## Sus scrofa EPPK1 Epiplakin [A0A8W4FFH6]

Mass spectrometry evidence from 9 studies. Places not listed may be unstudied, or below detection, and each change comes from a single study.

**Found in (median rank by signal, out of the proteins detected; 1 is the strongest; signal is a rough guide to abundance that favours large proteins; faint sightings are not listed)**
- anterior pituitary cells  no. 52 of 6400 (1 study)
- lung  no. 250 of 920 (1 study)
- pancreas  no. 900 of 6000 (1 study)
- lung upper lobe  no. 790 of 2900 (1 study)
- liver  no. 640 of 1900 (1 study)
- lung lower lobe  no. 930 of 3200 (1 study)
- lung  no. 1100 of 4200 (2 studies, 960 to 1300)
- vocal fold  no. 880 of 1600 (1 study)
- pituitary gland  no. 3500 of 6400 (1 study)